## PDIA1 knockdown versus scrambled control in human prostate cancer cells

PDIA1 (encoded by P4HB) is an endoplasmic reticulum oxidoreductase that forms and rearranges disulfide bonds in newly made proteins. In prostate cancer cells it has been reported to help stabilize the androgen receptor and to protect against oxidative stress. Here its expression was knocked down and the cells were compared with cells carrying a scrambled, non-targeting control sequence, using label-free data-independent mass spectrometry of whole cells.

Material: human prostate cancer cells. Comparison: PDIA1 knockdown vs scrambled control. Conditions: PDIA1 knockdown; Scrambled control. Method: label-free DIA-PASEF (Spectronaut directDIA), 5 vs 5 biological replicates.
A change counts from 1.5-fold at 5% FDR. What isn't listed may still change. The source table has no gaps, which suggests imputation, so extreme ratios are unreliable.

Of 1367 proteins tested, 19 were higher and 23 lower in “PDIA1 knockdown” than in “Scrambled control”.

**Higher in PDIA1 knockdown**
- Glycogen phosphorylase, brain form (PYGB) — 4.1×
- Heme oxygenase 1 (HMOX1) — 3.9×
- Bcl-2-associated transcription factor 1 (BCLAF1) — 3.9×
- Protein FAM177A1 (FAM177A1) — 3.9×
- Prostasin (PRSS8) — 3.8×
- Lysosome-associated membrane glycoprotein 2 (LAMP2) — 3.7×
- Neuroblast differentiation-associated protein AHNAK (AHNAK) — 3.6×
- Growth/differentiation factor 15 (GDF15) — 3.5×
- Elongation factor Ts, mitochondrial (TSFM) — 3.4×
- ATP-binding cassette sub-family B member 6 (ABCB6) — 3.3×
- Acylamino-acid-releasing enzyme (APEH) — 3×
- Thioredoxin reductase 2, mitochondrial (TXNRD2) — 2.9×
- NADH dehydrogenase [ubiquinone] 1 alpha subcomplex subunit 7 (NDUFA7) — 2.8×
- Peptidyl-prolyl cis-trans isomerase FKBP11 (FKBP11) — 2.8×
- Na(+)/H(+) exchange regulatory cofactor NHE-RF1 (NHERF1) — 2.7×
- Parkinson disease protein 7 (PARK7) — 2.3×
- Lysophospholipid acyltransferase 5 (LPCAT3) — 2.2×
- ADP/ATP translocase 1 (SLC25A4) — 2.1×
- Transmembrane emp24 domain-containing protein 4 (TMED4) — 2×

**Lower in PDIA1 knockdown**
- Atlastin-2 (ATL2) — 4.2×
- Small ribosomal subunit protein uS10 (RPS20) — 4.2×
- Ras GTPase-activating protein-binding protein 2 (G3BP2) — 3.8×
- Nucleolar and coiled-body phosphoprotein 1 (NOLC1) — 3.8×
- Metastasis-associated protein MTA2 (MTA2) — 3.6×
- Small ribosomal subunit protein mS26 (MRPS26) — 3.4×
- Large ribosomal subunit protein uL18 (RPL5) — 3.3×
- Protein disulfide-isomerase (P4HB) — 3.2×
- Leucyl-cystinyl aminopeptidase (LNPEP) — 2.9×
- Small ribosomal subunit protein eS25 (RPS25) — 2.8×
- Desmoglein-2 (DSG2) — 2.8×
- Peptidyl-prolyl cis-trans isomerase FKBP8 (FKBP8) — 2.6×
- Enoyl-CoA hydratase domain-containing protein 3, mitochondrial (ECHDC3) — 2.6×
- Poly [ADP-ribose] polymerase 1 (PARP1) — 2.4×
- Tricarboxylate transport protein, mitochondrial (SLC25A1) — 2.3×
- Large ribosomal subunit protein eL15 (RPL15) — 2.2×
- Carnitine O-palmitoyltransferase 1, liver isoform (CPT1A) — 2.2×
- Large ribosomal subunit protein eL24 (RPL24) — 2.1×
- Small ribosomal subunit protein eS12 (RPS12) — 2.1×
- Cytoskeleton-associated protein 5 (CKAP5) — 2×
- Dimethyladenosine transferase 2, mitochondrial (TFB2M) — 2×
- Large ribosomal subunit protein eL20 (RPL18A) — 1.9×
- Large ribosomal subunit protein uL30 (RPL7) — 1.9×

P4HB itself falls about threefold, confirming the knockdown. Several stress-responsive proteins rise, including heme oxygenase 1, GDF15, mitochondrial thioredoxin reductase 2 and PARK7, which fits a role for PDIA1 in limiting oxidative stress. A number of cytosolic ribosomal proteins are lower.